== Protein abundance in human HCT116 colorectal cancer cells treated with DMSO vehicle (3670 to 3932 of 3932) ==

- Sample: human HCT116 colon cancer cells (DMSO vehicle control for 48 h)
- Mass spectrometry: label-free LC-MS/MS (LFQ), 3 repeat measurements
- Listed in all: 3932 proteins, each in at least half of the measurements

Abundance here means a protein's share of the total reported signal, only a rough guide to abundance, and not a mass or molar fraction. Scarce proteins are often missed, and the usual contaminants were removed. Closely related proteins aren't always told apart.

CHAF1A (Chromatin assembly factor 1 subunit A): 5.2 ppm, seen in 2 of 3; C8orf82 (UPF0598 protein C8orf82): 5.2 ppm, seen in 2 of 3; DHRS1 (Dehydrogenase/reductase SDR family member 1): 5.2 ppm; STX17 (Syntaxin-17): 5.2 ppm, seen in 2 of 3; SERINC1 (Serine incorporator 1): 5.2 ppm; MRTFB (Myocardin-related transcription factor B): 5.2 ppm, seen in 2 of 3; PIGK (GPI-anchor transamidase): 5.2 ppm, seen in 2 of 3; MFN2 (Mitofusin-2): 5.2 ppm, seen in 2 of 3; STAM2 (Signal transducing adapter molecule 2): 5.1 ppm, seen in 2 of 3; YTHDF1 (YTH domain-containing family protein 1): 5.1 ppm, seen in 2 of 3; ERCC2 (General transcription and DNA repair factor IIH helicase subunit XPD): 5.1 ppm, seen in 2 of 3; FER (Tyrosine-protein kinase Fer): 5.1 ppm; EPN1 (Epsin-1): 5.1 ppm, seen in 2 of 3; TEAD1/TEAD3 (Transcriptional enhancer factor TEF-1): 5.1 ppm, seen in 2 of 3; PIK3R4 (Phosphoinositide 3-kinase regulatory subunit 4): 5.1 ppm; DUS1L (tRNA-dihydrouridine(16/17) synthase [NAD(P)(+)]-like): 5.1 ppm; ESRP2 (Epithelial splicing regulatory protein 2): 5.1 ppm; RBPJ (Recombining binding protein suppressor of hairless): 5.1 ppm; URB2 (Unhealthy ribosome biogenesis protein 2 homolog): 5.1 ppm; SLBP (Histone RNA hairpin-binding protein): 5.1 ppm, seen in 2 of 3; SRGAP2/SRGAP2B (SLIT-ROBO Rho GTPase-activating protein 2): 5 ppm; DHX8 (ATP-dependent RNA helicase DHX8): 5 ppm; DNAJC13 (DnaJ homolog subfamily C member 13): 5 ppm; CNOT2 (CCR4-NOT transcription complex subunit 2): 5 ppm, seen in 2 of 3.
PTDSS1 (Phosphatidylserine synthase 1): 5 ppm, seen in 2 of 3; POU2F1 (POU domain, class 2, transcription factor 1): 5 ppm, seen in 2 of 3; ATPAF1 (ATP synthase mitochondrial F1 complex assembly factor 1): 5 ppm; DHRS4/DHRS4L1 (Dehydrogenase/reductase SDR family member 4): 5 ppm, seen in 2 of 3; UQCC2 (Ubiquinol-cytochrome c reductase complex assembly factor 2): 5 ppm, seen in 2 of 3; METTL26 (Methyltransferase-like 26): 5 ppm, seen in 2 of 3; SCAF1 (Splicing factor, arginine/serine-rich 19): 5 ppm, seen in 2 of 3; CNOT7 (CCR4-NOT transcription complex subunit 7): 4.9 ppm, seen in 2 of 3; SCD5 (Stearoyl-CoA desaturase 5): 4.9 ppm; VPS33A (Vacuolar protein sorting-associated protein 33A): 4.9 ppm, seen in 2 of 3; ANKS1A (Ankyrin repeat and SAM domain-containing protein 1A): 4.9 ppm; CDCA8 (Borealin): 4.9 ppm; DGKA (Diacylglycerol kinase alpha): 4.9 ppm, seen in 2 of 3; DLGAP5 (Disks large-associated protein 5): 4.9 ppm, seen in 2 of 3; SMG1 (Serine/threonine-protein kinase SMG1): 4.8 ppm, seen in 2 of 3; AAMDC (Mth938 domain-containing protein): 4.8 ppm; ALAS1 (5-aminolevulinate synthase, non-specific, mitochondrial): 4.8 ppm, seen in 2 of 3; COG8 (Conserved oligomeric Golgi complex subunit 8): 4.8 ppm; C17orf75 (Protein Njmu-R1): 4.8 ppm, seen in 2 of 3; DLG3 (Disks large homolog 3): 4.8 ppm; GALNT7 (N-acetylgalactosaminyltransferase 7): 4.8 ppm, seen in 2 of 3; TPRKB (EKC/KEOPS complex subunit TPRKB): 4.8 ppm; TMEM209 (Transmembrane protein 209): 4.7 ppm, seen in 2 of 3; GOSR1 (Golgi SNAP receptor complex member 1): 4.7 ppm.
MET (Hepatocyte growth factor receptor): 4.7 ppm; BCKDHA (2-oxoisovalerate dehydrogenase subunit alpha, mitochondrial): 4.7 ppm, seen in 2 of 3; DDB2 (DNA damage-binding protein 2): 4.7 ppm, seen in 2 of 3; PDPK1/PDPK2P (3-phosphoinositide-dependent protein kinase 1): 4.7 ppm, seen in 2 of 3; POLR3F (DNA-directed RNA polymerase III subunit RPC6): 4.7 ppm; TSEN34 (tRNA-splicing endonuclease subunit Sen34): 4.7 ppm, seen in 2 of 3; GOLGA5 (Golgin subfamily A member 5): 4.7 ppm, seen in 2 of 3; LCMT1 (Leucine carboxyl methyltransferase 1): 4.7 ppm, seen in 2 of 3; SS18 (Protein SSXT): 4.7 ppm, seen in 2 of 3; SMIM20 (Small integral membrane protein 20): 4.7 ppm, seen in 2 of 3; TMED1 (Transmembrane emp24 domain-containing protein 1): 4.7 ppm, seen in 2 of 3; PEX3 (Peroxisomal biogenesis factor 3): 4.7 ppm; STIM1 (Stromal interaction molecule 1): 4.7 ppm, seen in 2 of 3; CDC42EP4 (Cdc42 effector protein 4): 4.7 ppm, seen in 2 of 3; AARS2 (Alanine--tRNA ligase, mitochondrial): 4.6 ppm, seen in 2 of 3; TMED3 (Transmembrane emp24 domain-containing protein 3): 4.6 ppm, seen in 2 of 3; AAR2 (Protein AAR2 homolog): 4.6 ppm; APOBEC3B (DNA dC->dU-editing enzyme APOBEC-3B): 4.6 ppm; VPS33B (Vacuolar protein sorting-associated protein 33B): 4.6 ppm; PDCD2L (Programmed cell death protein 2-like): 4.6 ppm, seen in 2 of 3; MAPK8 (Mitogen-activated protein kinase 8): 4.6 ppm; MMAB (Corrinoid adenosyltransferase MMAB): 4.6 ppm, seen in 2 of 3; NPW (Neuropeptide W): 4.6 ppm, seen in 2 of 3; FDFT1 (Squalene synthase): 4.5 ppm.
SP1 (Transcription factor Sp1): 4.5 ppm, seen in 2 of 3; ATP2B4 (Plasma membrane calcium-transporting ATPase 4): 4.5 ppm, seen in 2 of 3; NFYA (Nuclear transcription factor Y subunit alpha): 4.5 ppm; CHD1L (Chromodomain-helicase-DNA-binding protein 1-like): 4.5 ppm, seen in 2 of 3; NCSTN (Nicastrin): 4.5 ppm, seen in 2 of 3; METTL16 (RNA N(6)-adenosine-methyltransferase METTL16): 4.5 ppm; RRAGC/RRAGD (Ras-related GTP-binding protein C): 4.5 ppm, seen in 2 of 3; POLR3C (DNA-directed RNA polymerase III subunit RPC3): 4.4 ppm; VIPAS39 (Spermatogenesis-defective protein 39 homolog): 4.4 ppm, seen in 2 of 3; RAB31 (Ras-related protein Rab-31): 4.4 ppm, seen in 2 of 3; MTFP1 (Mitochondrial fission process protein 1): 4.4 ppm; UBL7 (Ubiquitin-like protein 7): 4.3 ppm; ALG8 (Dolichyl pyrophosphate Glc1Man9GlcNAc2 alpha-1,3-glucosyltransferase): 4.3 ppm; TLE3 (Transducin-like enhancer protein 3): 4.3 ppm, seen in 2 of 3; CTDSPL2 (CTD small phosphatase-like protein 2): 4.3 ppm, seen in 2 of 3; MSI1 (RNA-binding protein Musashi homolog 1): 4.3 ppm; ANAPC4 (Anaphase-promoting complex subunit 4): 4.3 ppm, seen in 2 of 3; POLE (DNA polymerase epsilon catalytic subunit A): 4.3 ppm, seen in 2 of 3; RDH14 (Retinol dehydrogenase 14): 4.3 ppm, seen in 2 of 3; IBA57 (Iron-sulfur cluster assembly factor IBA57, mitochondrial): 4.3 ppm, seen in 2 of 3; ENPP4 (Bis(5'-adenosyl)-triphosphatase ENPP4): 4.3 ppm; UXT (Protein UXT): 4.2 ppm; ITGB5 (Integrin beta-5): 4.2 ppm, seen in 2 of 3; VPS13C (Intermembrane lipid transfer protein VPS13C): 4.2 ppm.
ACSS2 (Acetyl-coenzyme A synthetase, cytoplasmic): 4.2 ppm, seen in 2 of 3; RP2 (Protein XRP2): 4.2 ppm, seen in 2 of 3; POMK (Protein O-mannose kinase): 4.2 ppm; MED4 (Mediator of RNA polymerase II transcription subunit 4): 4.2 ppm, seen in 2 of 3; OXLD1 (Oxidoreductase-like domain-containing protein 1): 4.2 ppm; MROH1 (Maestro heat-like repeat-containing protein family member 1): 4.2 ppm; HIGD1A (HIG1 domain family member 1A, mitochondrial): 4.2 ppm; MZT2B (Mitotic-spindle organizing protein 2B): 4.2 ppm; UBE2L6 (Ubiquitin/ISG15-conjugating enzyme E2 L6): 4.1 ppm; CHTF8 (Chromosome transmission fidelity protein 8 homolog): 4.1 ppm; RBM6 (RNA-binding protein 6): 4.1 ppm; CHURC1 (Protein Churchill): 4.1 ppm, seen in 2 of 3; CCNL1 (Cyclin-L1): 4.1 ppm, seen in 2 of 3; MORC3 (MORC family CW-type zinc finger protein 3): 4.1 ppm; PDLIM3 (PDZ and LIM domain protein 3): 4.1 ppm, seen in 2 of 3; LMAN2L (VIP36-like protein): 4.1 ppm, seen in 2 of 3; FAM169A (Soluble lamin-associated protein of 75 kDa): 4 ppm, seen in 2 of 3; PI4K2A (Phosphatidylinositol 4-kinase type 2-alpha): 4 ppm; SMC6 (Structural maintenance of chromosomes protein 6): 4 ppm, seen in 2 of 3; CYBC1 (Cytochrome b-245 chaperone 1): 4 ppm, seen in 2 of 3; CPS1 (Carbamoyl-phosphate synthase [ammonia], mitochondrial): 4 ppm, seen in 2 of 3; SLC35A4 (SLC35A4 upstream open reading frame protein): 3.9 ppm, seen in 2 of 3; ZC3H7B (Zinc finger CCCH domain-containing protein 7B): 3.9 ppm, seen in 2 of 3; LAGE3 (EKC/KEOPS complex subunit LAGE3): 3.9 ppm, seen in 2 of 3.
REXO4 (RNA exonuclease 4): 3.9 ppm; MRGBP (MRG/MORF4L-binding protein): 3.9 ppm, seen in 2 of 3; SIL1 (Nucleotide exchange factor SIL1): 3.8 ppm, seen in 2 of 3; HIF1AN (Hypoxia-inducible factor 1-alpha inhibitor): 3.8 ppm, seen in 2 of 3; EGLN1 (Egl nine homolog 1): 3.8 ppm, seen in 2 of 3; SLC38A10 (Solute carrier family 38 member 10): 3.8 ppm, seen in 2 of 3; RPP14 (Ribonuclease P protein subunit p14): 3.8 ppm, seen in 2 of 3; INPPL1 (Phosphatidylinositol 3,4,5-trisphosphate 5-phosphatase 2): 3.8 ppm, seen in 2 of 3; WDR6 (tRNA (34-2'-O)-methyltransferase regulator WDR6): 3.8 ppm, seen in 2 of 3; USP3 (Ubiquitin carboxyl-terminal hydrolase 3): 3.8 ppm, seen in 2 of 3; TRIP11 (Thyroid receptor-interacting protein 11): 3.8 ppm; INCENP (Inner centromere protein): 3.7 ppm, seen in 2 of 3; MCCC1 (Methylcrotonoyl-CoA carboxylase subunit alpha, mitochondrial): 3.7 ppm; POLD3 (DNA polymerase delta subunit 3): 3.7 ppm, seen in 2 of 3; SEZ6L2 (Seizure 6-like protein 2): 3.7 ppm, seen in 2 of 3; SNX8 (Sorting nexin-8): 3.6 ppm; CCDC90B (Coiled-coil domain-containing protein 90B, mitochondrial): 3.6 ppm, seen in 2 of 3; ARHGAP10 (Rho GTPase-activating protein 10): 3.6 ppm; TMTC3 (Protein O-mannosyl-transferase TMTC3): 3.6 ppm, seen in 2 of 3; CCNH (Cyclin-H): 3.6 ppm; TONSL (Tonsoku-like protein): 3.6 ppm, seen in 2 of 3; SLC39A6 (Zinc transporter ZIP6): 3.6 ppm, seen in 2 of 3; RIN1 (Ras and Rab interactor 1): 3.6 ppm, seen in 2 of 3; ZWINT (Outer kinetochore KNL1 complex subunit ZWINT): 3.6 ppm, seen in 2 of 3.
PACS1 (Phosphofurin acidic cluster sorting protein 1): 3.6 ppm, seen in 2 of 3; WIPI2 (WD repeat domain phosphoinositide-interacting protein 2): 3.5 ppm, seen in 2 of 3; STRIP1 (Striatin-interacting protein 1): 3.5 ppm, seen in 2 of 3; SELENOT (Thioredoxin reductase-like selenoprotein T): 3.5 ppm, seen in 2 of 3; SGTB (Small glutamine-rich tetratricopeptide repeat-containing protein beta): 3.5 ppm, seen in 2 of 3; SMG8 (Nonsense-mediated mRNA decay factor SMG8): 3.5 ppm, seen in 2 of 3; SURF1 (Surfeit locus protein 1): 3.5 ppm, seen in 2 of 3; FIBP (Acidic fibroblast growth factor intracellular-binding protein): 3.4 ppm, seen in 2 of 3; RAD50 (DNA repair protein RAD50): 3.4 ppm; IRF3 (Interferon regulatory factor 3): 3.4 ppm, seen in 2 of 3; NHEJ1 (Non-homologous end-joining factor 1): 3.4 ppm, seen in 2 of 3; C5orf22 (UPF0489 protein C5orf22): 3.4 ppm, seen in 2 of 3; CDC34 (Ubiquitin-conjugating enzyme E2 R1): 3.4 ppm, seen in 2 of 3; HLA-E (HLA class I histocompatibility antigen, alpha chain E): 3.4 ppm, seen in 2 of 3; SIRT5 (NAD-dependent protein deacylase sirtuin-5, mitochondrial): 3.4 ppm, seen in 2 of 3; ECSIT (Evolutionarily conserved signaling intermediate in Toll pathway, mitochondrial): 3.4 ppm, seen in 2 of 3; TLK2 (Serine/threonine-protein kinase tousled-like 2): 3.4 ppm, seen in 2 of 3; MTFR1L (Mitochondrial fission regulator 1-like): 3.4 ppm, seen in 2 of 3; MYL6B (Myosin light chain 6B): 3.3 ppm, seen in 2 of 3; UNC93B1 (Protein unc-93 homolog B1): 3.3 ppm, seen in 2 of 3; RABEP1 (Rab GTPase-binding effector protein 1): 3.3 ppm, seen in 2 of 3; MARS2 (Methionine--tRNA ligase, mitochondrial): 3.3 ppm; FAM118B (Protein FAM118B): 3.3 ppm, seen in 2 of 3; NSD2 (Histone-lysine N-methyltransferase NSD2): 3.3 ppm, seen in 2 of 3.
ACAD8 (Isobutyryl-CoA dehydrogenase, mitochondrial): 3.3 ppm, seen in 2 of 3; USP36 (Ubiquitin carboxyl-terminal hydrolase 36): 3.3 ppm, seen in 2 of 3; TEX264 (Testis-expressed protein 264): 3.3 ppm, seen in 2 of 3; PLEKHF2 (Pleckstrin homology domain-containing family F member 2): 3.2 ppm, seen in 2 of 3; ATXN3 (Ataxin-3): 3.2 ppm, seen in 2 of 3; MPG (DNA-3-methyladenine glycosylase): 3.2 ppm, seen in 2 of 3; C19orf25 (UPF0449 protein C19orf25): 3.2 ppm, seen in 2 of 3; TBC1D5 (TBC1 domain family member 5): 3.2 ppm, seen in 2 of 3; TMEM41A (Transmembrane protein 41A): 3.1 ppm, seen in 2 of 3; TMEM126A (Transmembrane protein 126A): 3.1 ppm, seen in 2 of 3; TMEM30A (Cell cycle control protein 50A): 3.1 ppm, seen in 2 of 3; KIN (DNA/RNA-binding protein KIN17): 3.1 ppm, seen in 2 of 3; MAPK9/MAPK10 (Mitogen-activated protein kinase 9): 3.1 ppm, seen in 2 of 3; SLC35F2 (Solute carrier family 35 member F2): 3.1 ppm, seen in 2 of 3; ANAPC5 (Anaphase-promoting complex subunit 5): 3.1 ppm, seen in 2 of 3; PIP4P1 (Type 1 phosphatidylinositol 4,5-bisphosphate 4-phosphatase): 3 ppm, seen in 2 of 3; STK38 (Serine/threonine-protein kinase 38): 3 ppm, seen in 2 of 3; PCYOX1L (Prenylcysteine oxidase 1-like): 3 ppm, seen in 2 of 3; NEBL (Nebulette): 3 ppm, seen in 2 of 3; ANKEF1 (Ankyrin repeat and EF-hand domain-containing protein 1): 2.9 ppm, seen in 2 of 3; FASTKD5 (FAST kinase domain-containing protein 5, mitochondrial): 2.9 ppm, seen in 2 of 3; MED6 (Mediator of RNA polymerase II transcription subunit 6): 2.9 ppm, seen in 2 of 3; CUSTOS (Protein CUSTOS): 2.9 ppm, seen in 2 of 3; PARP2 (Poly [ADP-ribose] polymerase 2): 2.9 ppm, seen in 2 of 3.
MED22 (Mediator of RNA polymerase II transcription subunit 22): 2.9 ppm, seen in 2 of 3; ACSL1 (Long-chain-fatty-acid--CoA ligase 1): 2.9 ppm, seen in 2 of 3; MED16 (Mediator of RNA polymerase II transcription subunit 16): 2.9 ppm, seen in 2 of 3; NSMCE4A (Non-structural maintenance of chromosomes element 4 homolog A): 2.9 ppm, seen in 2 of 3; EIF4G3 (Eukaryotic translation initiation factor 4 gamma 3): 2.9 ppm, seen in 2 of 3; TUBGCP4 (Gamma-tubulin complex component 4): 2.9 ppm, seen in 2 of 3; MAEA (E3 ubiquitin-protein transferase MAEA): 2.9 ppm, seen in 2 of 3; AIDA (Axin interactor, dorsalization-associated protein): 2.9 ppm, seen in 2 of 3; VPS18 (Vacuolar protein sorting-associated protein 18 homolog): 2.9 ppm, seen in 2 of 3; TMEM201 (Transmembrane protein 201): 2.9 ppm, seen in 2 of 3; TAF6 (Transcription initiation factor TFIID subunit 6): 2.8 ppm, seen in 2 of 3; KIAA1671 (Uncharacterized protein KIAA1671): 2.8 ppm, seen in 2 of 3; MRPS18C (Small ribosomal subunit protein bS18m): 2.8 ppm, seen in 2 of 3; ZNF148 (Zinc finger protein 148): 2.8 ppm, seen in 2 of 3; TRADD (Tumor necrosis factor receptor type 1-associated DEATH domain protein): 2.7 ppm, seen in 2 of 3; GPN1 (GPN-loop GTPase 1): 2.7 ppm, seen in 2 of 3; ZNF146 (Zinc finger protein OZF): 2.7 ppm, seen in 2 of 3; DDHD1 (Phospholipase DDHD1): 2.7 ppm, seen in 2 of 3; WRAP53 (Telomerase Cajal body protein 1): 2.7 ppm, seen in 2 of 3; RMND5A (E3 ubiquitin-protein transferase RMND5A): 2.6 ppm, seen in 2 of 3; POLR1F (DNA-directed RNA polymerase I subunit RPA43): 2.6 ppm, seen in 2 of 3; CENPF (Centromere protein F): 2.6 ppm, seen in 2 of 3; RNF25 (E3 ubiquitin-protein ligase RNF25): 2.6 ppm, seen in 2 of 3; KDM3A (Lysine-specific demethylase 3A): 2.6 ppm, seen in 2 of 3.
RIMOC1 (RAB7A-interacting MON1-CCZ1 complex subunit 1): 2.6 ppm, seen in 2 of 3; ENOSF1 (Mitochondrial enolase superfamily member 1): 2.6 ppm, seen in 2 of 3; LRCH1 (Leucine-rich repeat and calponin homology domain-containing protein 1): 2.5 ppm, seen in 2 of 3; STEEP1 (STING ER exit protein): 2.5 ppm, seen in 2 of 3; DHX33 (ATP-dependent RNA helicase DHX33): 2.5 ppm, seen in 2 of 3; EXOC6B (Exocyst complex component 6B): 2.5 ppm; RXRB (Retinoic acid receptor RXR-beta): 2.5 ppm, seen in 2 of 3; GRB7 (Growth factor receptor-bound protein 7): 2.5 ppm, seen in 2 of 3; DHX32 (Putative pre-mRNA-splicing factor ATP-dependent RNA helicase DHX32): 2.5 ppm, seen in 2 of 3; RAB11FIP5 (Rab11 family-interacting protein 5): 2.5 ppm, seen in 2 of 3; TBC1D24 (TBC1 domain family member 24): 2.4 ppm, seen in 2 of 3; SLC39A10 (Zinc transporter ZIP10): 2.4 ppm, seen in 2 of 3; HAX1 (HCLS1-associated protein X-1): 2.4 ppm, seen in 2 of 3; ATRX (Transcriptional regulator ATRX): 2.4 ppm, seen in 2 of 3; MYO9B (Unconventional myosin-IXb): 2.4 ppm, seen in 2 of 3; ACP2 (Lysosomal acid phosphatase): 2.3 ppm, seen in 2 of 3; CPVL (Probable serine carboxypeptidase CPVL): 2.3 ppm, seen in 2 of 3; NCBP2AS2 (Protein NCBP2AS2): 2.3 ppm, seen in 2 of 3; EDRF1 (Erythroid differentiation-related factor 1): 2.3 ppm; DSN1 (Kinetochore-associated protein DSN1 homolog): 2.3 ppm, seen in 2 of 3; RARS2 (Probable arginine--tRNA ligase, mitochondrial): 2.2 ppm, seen in 2 of 3; PGM2L1 (Glucose 1,6-bisphosphate synthase): 2.2 ppm; CDKN2AIP (CDKN2A-interacting protein): 2.2 ppm; SGF29 (SAGA-associated factor 29): 2.2 ppm, seen in 2 of 3.
UBR2 (E3 ubiquitin-protein ligase UBR2): 2.1 ppm, seen in 2 of 3; C2orf69 (Mitochondrial protein C2orf69): 2.1 ppm, seen in 2 of 3; AMFR (E3 ubiquitin-protein ligase AMFR): 2.1 ppm, seen in 2 of 3; MINK1 (Misshapen-like kinase 1): 2.1 ppm, seen in 2 of 3; ABHD12 (Lysophosphatidylserine lipase ABHD12): 2.1 ppm, seen in 2 of 3; SLC33A1 (Acetyl-coenzyme A transporter 1): 2 ppm, seen in 2 of 3; NCKIPSD (NCK-interacting protein with SH3 domain): 2 ppm, seen in 2 of 3; NEPRO (Nucleolus and neural progenitor protein): 2 ppm, seen in 2 of 3; BCS1L (Mitochondrial chaperone BCS1): 2 ppm, seen in 2 of 3; DHTKD1 (2-oxoadipate dehydrogenase complex component E1): 2 ppm; GSTCD (Glutathione S-transferase C-terminal domain-containing protein): 1.9 ppm, seen in 2 of 3; SMG9 (Nonsense-mediated mRNA decay factor SMG9): 1.9 ppm, seen in 2 of 3; PTCD1 (Pentatricopeptide repeat-containing protein 1, mitochondrial): 1.9 ppm, seen in 2 of 3; TXNRD2 (Thioredoxin reductase 2, mitochondrial): 1.9 ppm, seen in 2 of 3; INTS6 (Integrator complex subunit 6): 1.8 ppm, seen in 2 of 3; ARID2 (AT-rich interactive domain-containing protein 2): 1.7 ppm, seen in 2 of 3; PDCL (Phosducin-like protein): 1.6 ppm, seen in 2 of 3; PPP2R5A (Serine/threonine-protein phosphatase 2A 56 kDa regulatory subunit alpha isoform): 1.6 ppm, seen in 2 of 3; ZCCHC3 (Zinc finger CCHC domain-containing protein 3): 1.5 ppm, seen in 2 of 3; SAMD4B (Protein Smaug homolog 2): 1.5 ppm, seen in 2 of 3; AGR2 (Anterior gradient protein 2 homolog): 1.3 ppm, seen in 2 of 3; ACAA2 (3-ketoacyl-CoA thiolase, mitochondrial): 1.3 ppm, seen in 2 of 3; HERC5 (E3 ISG15--protein ligase HERC5): 1.3 ppm, seen in 2 of 3.